# Pseudomonas putida YCII-related domain-containing protein (PP_4555) [Q88EB1]

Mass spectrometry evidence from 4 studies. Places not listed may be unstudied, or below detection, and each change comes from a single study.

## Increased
- 48 h vs 8 h in deepwell plates — Pseudomonas putida KT2440 engineered strain 2595 — quantified only in deepwell 48 h (n=3)
- CRISPRi PP_0368+PP_0751+PP_0812+PP_0815 vs control strain — Pseudomonas putida KT2440 CRISPRi strains engineered for isoprenol production — 2.6× (n=3)
- CRISPRi PP_0368+PP_0751+PP_0812 vs control strain — Pseudomonas putida KT2440 CRISPRi strains engineered for isoprenol production — 3.9× (n=3)
- CRISPRi PP_0368+PP_0751+PP_0813 vs control strain — Pseudomonas putida KT2440 CRISPRi strains engineered for isoprenol production — 4.5× (n=3)
- CRISPRi PP_0368+PP_0812+PP_0813+PP_0815 vs control strain — Pseudomonas putida KT2440 CRISPRi strains engineered for isoprenol production — 2.1× (n=3); this study has 8 more such comparisons
- acetate vs glucose as sole carbon source — rhamnolipid-producing Pseudomonas putida JAG1 (KT2440 derivative) cells grown in M9 mineral medium — 2.3× (n=5)

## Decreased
- 0.5 uM PQQ vs DMSO, start-phase culture — Pseudomonas putida KT2440 cells — 2× (n=4)
- 50 uM PQQ vs DMSO, start-phase culture — Pseudomonas putida KT2440 cells — 1.8× (n=4)